## Selenoprotein O (NCU01758) in Neurospora crassa

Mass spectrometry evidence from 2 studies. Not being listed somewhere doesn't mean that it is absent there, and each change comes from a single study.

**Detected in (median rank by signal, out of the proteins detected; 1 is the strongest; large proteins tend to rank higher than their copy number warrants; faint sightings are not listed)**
- conidia; rank 1200 of 3600 (1 study)
- mycelium; rank 1700 of 3600 (1 study)
- cultured cells; rank 2100 of 3600 (1 study)